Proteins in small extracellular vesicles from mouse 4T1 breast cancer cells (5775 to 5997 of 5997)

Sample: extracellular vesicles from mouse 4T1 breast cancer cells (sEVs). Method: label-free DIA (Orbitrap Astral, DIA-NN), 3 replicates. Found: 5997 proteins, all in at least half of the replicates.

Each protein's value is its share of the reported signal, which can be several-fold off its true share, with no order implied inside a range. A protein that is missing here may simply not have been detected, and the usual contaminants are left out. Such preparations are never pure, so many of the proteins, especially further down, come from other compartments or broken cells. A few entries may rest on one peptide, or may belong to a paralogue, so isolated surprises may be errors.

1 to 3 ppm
symbol,accession,protein name,annotated in
Abhd1,Q9QZC8,Protein ABHD1,membrane
Abhd16a,Q9Z1Q2,Phosphatidylserine lipase ABHD16A,membrane
Acox3,Q9EPL9,Peroxisomal acyl-coenzyme A oxidase 3,peroxisome
Acvr1b,Q61271,Activin receptor type-1B,cell membrane
Acy3,Q91XE4,N-acyl-aromatic-L-amino acid amidohydrolase (carboxylate-forming),apical cell membrane and cytoplasm
Agpat5,Q9D1E8,1-acyl-sn-glycerol-3-phosphate acyltransferase epsilon,endoplasmic reticulum and nucleus
Alg10b,Q3UGP8,"Dol-P-Glc:Glc(2)Man(9)GlcNAc(2)-PP-Dol alpha-1,2-glucosyltransferase",endoplasmic reticulum
Alg3,Q8K2A8,"Dol-P-Man:Man(5)GlcNAc(2)-PP-Dol alpha-1,3-mannosyltransferase",endoplasmic reticulum
Angel2,Q8K1C0,Protein angel homolog 2,
Ap4m1,Q9JKC7,AP-4 complex subunit mu-1,Golgi and early endosome
Arnt,P53762,Aryl hydrocarbon receptor nuclear translocator,nucleus
Atg101,Q9D8Z6,Autophagy-related protein 101,cytoplasm and preautophagosomal structure
Atg13,Q91YI1,Autophagy-related protein 13,cytoplasm and cytosol
Aup1,P70295,Lipid droplet-regulating VLDL assembly factor AUP1,endoplasmic reticulum and lipid droplet
Bub1b,Q9Z1S0,Mitotic checkpoint serine/threonine-protein kinase BUB1 beta,cytoplasm and nucleus
Cables2,Q8K3M5,CDK5 and ABL1 enzyme substrate 2,
Casp12,O08736,Caspase-12,
Ccdc167,Q9D162,Coiled-coil domain-containing protein 167,membrane
Cdin1,Q3U4G0,CDAN1-interacting nuclease 1,nucleus and cytoplasm
Cetn2,Q9R1K9,Centrin-2,cytoplasm and cytoskeleton
Chrnb1,P09690,Acetylcholine receptor subunit beta,postsynaptic cell membrane and cell membrane
Clcn2,Q9R0A1,Chloride channel protein 2,cell membrane and myelin membrane
Cmtm3,Q99LJ5,CKLF-like MARVEL transmembrane domain-containing protein 3,membrane
Cyria,Q8BHZ0,CYFIP-related Rac1 interactor A,membrane
Dnajc11,Q5U458,DnaJ homolog subfamily C member 11,mitochondrion
Dpagt1,P42867,UDP-N-acetylglucosamine--dolichyl-phosphate N-acetylglucosaminephosphotransferase,endoplasmic reticulum
Ech1,O35459,"Delta(3,5)-Delta(2,4)-dienoyl-CoA isomerase, mitochondrial",mitochondrion and peroxisome
Elovl7,Q9D2Y9,Very long chain fatty acid elongase 7,endoplasmic reticulum
Ercc1,P07903,DNA excision repair protein ERCC-1,nucleus
Esf1,Q3V1V3,ESF1 homolog,nucleus and nucleolus
Evc,P57680,EvC complex member EVC,cell membrane and cytoplasm
Fahd1,Q8R0F8,"Oxaloacetate tautomerase FAHD1, mitochondrial",mitochondrion and cytoplasm
Fam193b,Q3U2K0,Protein FAM193B,cytoplasm and nucleus
Fhip1b,Q3U2I3,FHF complex subunit HOOK-interacting protein 1B,
Gas2l1,Q8JZP9,GAS2-like protein 1,cytoplasm and cytoskeleton
Gbp7,Q91Z40,Guanylate-binding protein 7,cytoplasmic vesicle membrane
Gpam,Q61586,"Glycerol-3-phosphate acyltransferase 1, mitochondrial",mitochondrion
Gxylt1,Q3UHH8,Glucoside xylosyltransferase 1,membrane
Hook1,Q8BIL5,Protein Hook homolog 1,cytoplasm and cytoskeleton
Hyls1,Q9CXX0,Centriolar and ciliogenesis-associated protein HYLS1,cytoplasm and cell projection
Igfbp6,P47880,Insulin-like growth factor-binding protein 6,secreted
Igtp,Q9DCE9,Immunity-related GTPase family M protein 3,endoplasmic reticulum and cytoplasmic vesicle membrane
Iqce,Q6PCQ0,IQ domain-containing protein E,cell projection and cilium membrane
Kank1,E9Q238,KN motif and ankyrin repeat domains 1,cytoplasm and cell cortex
Katna1,Q9WV86,Katanin p60 ATPase-containing subunit A1,cytoplasm and midbody
Khdc4,Q3TCX3,KH homology domain-containing protein 4,nucleus and cytoplasm
Kif3c,O35066,Kinesin-like protein KIF3C,cytoplasm and cytoskeleton
Kif7,B7ZNG0,Kinesin-like protein KIF7,cell projection and cilium
Lonp2,Q9DBN5,"Lon protease homolog 2, peroxisomal",peroxisome
Lpcat2,Q8BYI6,Lysophosphatidylcholine acyltransferase 2,endoplasmic reticulum and Golgi
Manea,Q6NXH2,"Glycoprotein endo-alpha-1,2-mannosidase",Golgi
Map2k5,Q9WVS7,Dual specificity mitogen-activated protein kinase kinase 5,cytoplasm
Mast3,Q3U214,Microtubule-associated serine/threonine-protein kinase 3,cytoplasm
Mcfd2,Q8K5B2,Multiple coagulation factor deficiency protein 2 homolog,endoplasmic reticulum and Golgi
Megf10,Q6DIB5,Multiple epidermal growth factor-like domains protein 10,cell membrane and cell projection
Mlh1,Q9JK91,DNA mismatch repair protein Mlh1,nucleus and chromosome
Mrpl47,Q8K2Y7,Large ribosomal subunit protein uL29m,mitochondrion
Myl9,Q9CQ19,Myosin regulatory light polypeptide 9,cytoplasm and cytoskeleton
Myo9a,Q8C170,Unconventional myosin-IXa,membrane and cytoplasm
Naa38,Q9D2U5,"N-alpha-acetyltransferase 38, NatC auxiliary subunit",cytoplasm and nucleus
Nanp,Q9CPT3,N-acylneuraminate-9-phosphatase,
Ndel1,Q9ERR1,Nuclear distribution protein nudE-like 1,cytoplasm and cytoskeleton
Ndufa8,Q9DCJ5,NADH dehydrogenase [ubiquinone] 1 alpha subcomplex subunit 8,mitochondrion
Ndufaf4,Q9D1H6,NADH dehydrogenase [ubiquinone] 1 alpha subcomplex assembly factor 4,mitochondrion and membrane
Nsmaf,O35242,Protein FAN,
Nubpl,Q9CWD8,Iron-sulfur cluster transfer protein NUBPL,mitochondrion
Nucks1,Q80XU3,Nuclear ubiquitous casein and cyclin-dependent kinase substrate 1,nucleus and chromosome
Nufip2,Q5F2E7,FMR1-interacting protein NUFIP2,nucleus and cytoplasm
Odc1,P00860,Ornithine decarboxylase,
Osbpl5,Q9ER64,Oxysterol-binding protein-related protein 5,endoplasmic reticulum
Pclaf,Q9CQX4,PCNA-associated factor,nucleus and cytoplasm
Pdpr,Q7TSQ8,"Pyruvate dehydrogenase phosphatase regulatory subunit, mitochondrial",mitochondrion
Pigo,Q9JJI6,"GPI ethanolamine phosphate transferase 3, catalytic subunit",endoplasmic reticulum
Pkn3,Q8K045,Serine/threonine-protein kinase N3,nucleus and cytoplasm
Pkp1,P97350,Plakophilin-1,nucleus and cytoplasm
Polr3e,Q9CZT4,DNA-directed RNA polymerase III subunit RPC5,nucleus
Ppp1r37,Q8BKR5,Protein phosphatase 1 regulatory subunit 37,
Ppp3cc,P48455,Serine/threonine-protein phosphatase 2B catalytic subunit gamma isoform,mitochondrion
Prelid1,Q8R107,"PRELI domain-containing protein 1, mitochondrial",mitochondrion
Prpf18,Q8BM39,Pre-mRNA-splicing factor 18,nucleus
Ptprm,P28828,Receptor-type tyrosine-protein phosphatase mu,cell membrane
Q99KU6,Q99KU6,Bombesin receptor-activated protein C6orf89 homolog,Golgi and cytoplasm
Q9D7E4,Q9D7E4,UPF0449 protein C19orf25 homolog,
Rassf8,Q8CJ96,Ras association domain-containing protein 8,
Rbm10,Q99KG3,RNA-binding protein 10,nucleus
Reln,Q60841,Reelin,secreted and extracellular space
Rin2,Q9D684,Ras and Rab interactor 2,cytoplasm
Riok1,Q922Q2,Serine/threonine-protein kinase RIO1,cytoplasm and cytosol
Rmdn1,Q9DCV4,Regulator of microtubule dynamics protein 1,cytoplasm and cytoskeleton
Samd4a,Q8CBY1,Protein Smaug homolog 1,cytoplasm and cell projection
Samd4b,Q80XS6,Protein Smaug homolog 2,cytoplasm and nucleus
Sat2,Q6P8J2,Thialysine N-epsilon-acetyltransferase,cytoplasm
Sec61a2,Q9JLR1,Protein transport protein Sec61 subunit alpha isoform 2,endoplasmic reticulum
Setd1a,E9PYH6,Histone-lysine N-methyltransferase SETD1A,nucleus and chromosome
Sgk3,Q9ERE3,Serine/threonine-protein kinase Sgk3,cytoplasmic vesicle and early endosome
Sin3b,Q62141,Paired amphipathic helix protein Sin3b,nucleus
Sirt5,Q8K2C6,"NAD-dependent protein deacylase sirtuin-5, mitochondrial",mitochondrion and cytoplasm
Ska1,Q9CPV1,SKA complex subunit 1,cytoplasm and cytoskeleton
Slc10a7,Q5PT53,Sodium/bile acid cotransporter 7,cell membrane and endoplasmic reticulum
Slc16a6,B1AT66,Monocarboxylate transporter 7,basolateral cell membrane
Slc19a2,Q9EQN9,Thiamine transporter 1,cell membrane
Slc35e1,Q8CD26,Solute carrier family 35 member E1,membrane
Slc40a1,Q9JHI9,Ferroportin,cell membrane and basolateral cell membrane
Slc67a1,Q78KK3,Solute carrier family 22 member 18,apical cell membrane
Slirp,Q9D8T7,"SRA stem-loop-interacting RNA-binding protein, mitochondrial",mitochondrion and nucleus
Smap,Q9R0P4,Small acidic protein,
Smarcad1,Q04692,SWI/SNF-related matrix-associated actin-dependent regulator of chromatin subfamily A containing DEAD/H box 1,nucleus and chromosome
Snx16,Q8C080,Sorting nexin-16,early endosome membrane and late endosome membrane
Spats2,Q8K1N4,Spermatogenesis-associated serine-rich protein 2,cytoplasm
Sphk2,Q9JIA7,Sphingosine kinase 2,lysosome and cytoplasm
Srr,Q9QZX7,Serine racemase,
Ssna1,Q9JJ94,Microtubule nucleation factor SSNA1,nucleus and cytoplasm
St7,Q99M96,Suppressor of tumorigenicity 7 protein,membrane
Stard7,Q8R1R3,"StAR-related lipid transfer protein 7, mitochondrial",mitochondrion
Stc1,O55183,Stanniocalcin-1,secreted
Stx18,Q8VDS8,Syntaxin-18,endoplasmic reticulum and Golgi
Stxbp4,Q9WV89,Syntaxin-binding protein 4,cytoplasm
Sufu,Q9Z0P7,Suppressor of fused homolog,cytoplasm and nucleus
Sumf1,Q8R0F3,Formylglycine-generating enzyme,endoplasmic reticulum
Tacc2,Q9JJG0,Transforming acidic coiled-coil-containing protein 2,cytoplasm and nucleus
Tex2,Q6ZPJ0,Testis-expressed protein 2,endoplasmic reticulum and nucleus
Tgs1,Q923W1,Trimethylguanosine synthase,cytoplasm and nucleus
Tgtp2,Q3T9E4,T-cell-specific guanine nucleotide triphosphate-binding protein 2,cytoplasm and endoplasmic reticulum
Thnsl1,Q8BH55,Threonine synthase-like 1,
Tmcc3,Q8R310,Transmembrane and coiled-coil domain protein 3,endoplasmic reticulum
Tmem184c,Q3TPR7,Transmembrane protein 184C,membrane
Tmem258,P61166,Dolichyl-diphosphooligosaccharide--protein glycosyltransferase subunit TMEM258,membrane and endoplasmic reticulum
Tmem259,Q8CIV2,Membralin,endoplasmic reticulum
Tmem40,Q4FJU9,Transmembrane protein 40,membrane
Tmf1,B9EKI3,TATA element modulatory factor,cytoplasm and nucleus
Ttc9c,Q810A3,Tetratricopeptide repeat protein 9C,
Ttf2,Q5NC05,Transcription termination factor 2,cytoplasm and nucleus
Txndc11,Q8K2W3,Thioredoxin domain-containing protein 11,endoplasmic reticulum
Ung,P97931,Uracil-DNA glycosylase,mitochondrion and nucleus
Use1,Q9CQ56,Vesicle transport protein USE1,endoplasmic reticulum
Utp14a,Q640M1,U3 small nucleolar RNA-associated protein 14 homolog A,nucleus and nucleolus
Wdr24,Q8CFJ9,GATOR2 complex protein WDR24,lysosome
Wnt7a,P24383,Protein Wnt-7a,secreted and extracellular space
Wwox,Q91WL8,WW domain-containing oxidoreductase,cytoplasm and nucleus

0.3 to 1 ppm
symbol,accession,name,annotated in
Acyp2,P56375,Acylphosphatase-2,
Akap1,O08715,"A-kinase anchor protein 1, mitochondrial",mitochondrion and endoplasmic reticulum
Aldh4a1,Q8CHT0,"Delta-1-pyrroline-5-carboxylate dehydrogenase, mitochondrial",mitochondrion
Ankrd44,B2RXR6,Serine/threonine-protein phosphatase 6 regulatory ankyrin repeat subunit B,
Arap2,Q8BZ05,"Arf-GAP with Rho-GAP domain, ANK repeat and PH domain-containing protein 2",cytoplasm
Atg4c,Q811C2,Cysteine protease ATG4C,cytoplasm
B2m,P01887,Beta-2-microglobulin,secreted
Bcl2,P10417,Apoptosis regulator Bcl-2,mitochondrion and nucleus
Bcl2l15,Q08ED0,Bcl-2-like protein 15,
Bsdc1,Q80Y55,BSD domain-containing protein 1,
Calhm2,Q8VEC4,Calcium homeostasis modulator protein 2,cell membrane
Camlg,P49070,Guided entry of tail-anchored proteins factor CAMLG,endoplasmic reticulum
Cd164,Q9R0L9,Sialomucin core protein 24,lysosome and endosome membrane
Ckap2l,Q7TS74,Cytoskeleton-associated protein 2-like,cytoplasm and cytoskeleton
Crebbp,P45481,Histone lysine acetyltransferase CREBBP,cytoplasm and nucleus
Ctif,Q6PEE2,CBP80/20-dependent translation initiation factor,cytoplasm and perinuclear region
Cwf19l2,Q8BG79,CWF19-like protein 2,
Cyb561d2,Q9WUE3,Transmembrane reductase CYB561D2,endoplasmic reticulum and cytoplasmic vesicle membrane
Cyp39a1,Q9JKJ9,24-hydroxycholesterol 7-alpha-hydroxylase,endoplasmic reticulum and microsome membrane
Cyp4f14,Q9EP75,Leukotriene-B4 omega-hydroxylase 3,endoplasmic reticulum and microsome membrane
Ddrgk1,Q80WW9,DDRGK domain-containing protein 1,endoplasmic reticulum
Diablo,Q9JIQ3,Diablo IAP-binding mitochondrial protein,mitochondrion and cytoplasm
Dsg3,O35902,Desmoglein-3,cell membrane and cell junction
Eif4ebp1,Q60876,Eukaryotic translation initiation factor 4E-binding protein 1,cytoplasm and nucleus
Erlec1,Q8VEH8,Endoplasmic reticulum lectin 1,endoplasmic reticulum
Fmn1,Q05860,Formin-1,nucleus and cytoplasm
Gba2,Q69ZF3,Non-lysosomal glucosylceramidase,endoplasmic reticulum and Golgi
Get1,Q8K0D7,Guided entry of tail-anchored proteins factor 1,endoplasmic reticulum
Gorasp1,Q91X51,Golgi reassembly-stacking protein 1,Golgi
Gpr180,Q8BPS4,Integral membrane protein GPR180,membrane
Higd2a,Q9CQJ1,HIG1 domain family member 2A,mitochondrion
Hirip3,Q8BLH7,HIRA-interacting protein 3,nucleus
Hps3,Q91VB4,BLOC-2 complex member HPS3,cytoplasm and cytosol
Ift74,Q8BKE9,Intraflagellar transport protein 74 homolog,cell projection and cilium
Katnbl1,Q9CWJ3,KATNB1-like protein 1,nucleus and cytoplasm
Kdelr1,Q99JH8,ER lumen protein-retaining receptor 1,Golgi and cytoplasmic vesicle
Ldb1,P70662,LIM domain-binding protein 1,nucleus
Lin54,Q571G4,Protein lin-54 homolog,nucleus
Lpin1,Q91ZP3,Phosphatidate phosphatase LPIN1,mitochondrion and cytoplasm
Mbnl3,Q8R003,Muscleblind-like protein 3,nucleus and cytoplasm
Mix23,Q8R3Q6,Protein MIX23,
Mlycd,Q99J39,"Malonyl-CoA decarboxylase, mitochondrial",cytoplasm and mitochondrion
Mrps12,O35680,Small ribosomal subunit protein uS12m,mitochondrion
Mtfr1,Q99MB2,Mitochondrial fission regulator 1,mitochondrion
Natd1,Q9DBW3,Protein NATD1,
Nccrp1,G3X9C2,F-box only protein 50,cytoplasm
Nfat5,Q9WV30,Nuclear factor of activated T-cells 5,nucleus and cytoplasm
Nom1,Q3UFM5,Nucleolar MIF4G domain-containing protein 1,nucleus and nucleolus
Nudt8,Q9CR24,Mitochondrial coenzyme A diphosphatase NUDT8,mitochondrion
Ormdl1,Q921I0,ORM1-like protein 1,endoplasmic reticulum
Oxr1,Q4KMM3,Oxidation resistance protein 1,mitochondrion and nucleus
Pnpla6,Q3TRM4,Patatin-like phospholipase domain-containing protein 6,endoplasmic reticulum
Pomk,Q3TUA9,Protein O-mannose kinase,endoplasmic reticulum
Ppox,P51175,Protoporphyrinogen oxidase,mitochondrion
Ppp1r13b,Q62415,Apoptosis-stimulating of p53 protein 1,cytoplasm and nucleus
Rnf220,Q6PDX6,E3 ubiquitin-protein ligase Rnf220,cytoplasm and nucleus
Rrp1b,Q91YK2,Ribosomal RNA processing protein 1 homolog B,nucleus and nucleolus
Sco2,Q8VCL2,"Protein SCO2 homolog, mitochondrial",mitochondrion
Shisa2,Q8QZV2,Protein shisa-2 homolog,endoplasmic reticulum
Shpk,Q9D5J6,Sedoheptulokinase,cytoplasm
Ska3,Q8C263,SKA complex subunit 3,cytoplasm and cytoskeleton
Slc12a5,Q91V14,Solute carrier family 12 member 5,cell membrane and cell projection
Slc39a7,Q31125,Zinc transporter SLC39A7,endoplasmic reticulum and Golgi
Tatdn3,Q3U1C6,Putative deoxyribonuclease TATDN3,nucleus
Tctn2,Q2MV57,Tectonic-2,membrane and cytoplasm
Tgoln1,Q62313,Trans-Golgi network integral membrane protein 1,cell membrane and Golgi
Tie1,Q06806,Tyrosine-protein kinase receptor Tie-1,cell membrane
Timeless,Q9R1X4,Protein timeless homolog,nucleus and chromosome
Tmbim6,Q9D2C7,Bax inhibitor 1,endoplasmic reticulum
Tmem231,Q3U284,Transmembrane protein 231,cell projection and cilium membrane
Tprn,A2AI08,Taperin,cell projection and stereocilium
Trabd,Q99JY4,TraB domain-containing protein,
Uqcc4,Q6RUT7,Ubiquinol-cytochrome c reductase complex assembly factor 4,mitochondrion
Vars2,Q3U2A8,"Valine--tRNA ligase, mitochondrial",mitochondrion
Zc3h18,Q0P678,Zinc finger CCCH domain-containing protein 18,nucleus
Zc3h4,Q6ZPZ3,Zinc finger CCCH domain-containing protein 4,chromosome
Zdhhc2,P59267,Palmitoyltransferase ZDHHC2,postsynaptic density and postsynaptic recycling endosome membrane

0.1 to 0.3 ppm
symbol,accession,protein name,annotated in
Cdc42ep4,Q9JM96,Cdc42 effector protein 4,endomembrane system and cytoplasm
Dram2,Q9CR48,DNA damage-regulated autophagy modulator protein 2,lysosome and photoreceptor inner segment
Irf2bp2,E9Q1P8,Interferon regulatory factor 2-binding protein 2,cytoplasm and nucleus
Rnf217,D3YYI7,E3 ubiquitin-protein ligase RNF217,membrane and cytoplasm
Shroom4,Q1W617,Protein Shroom4,cytoplasm and cytoskeleton
Tspan7,Q62283,Tetraspanin-7,membrane
Ttc33,Q9D6K7,Tetratricopeptide repeat protein 33,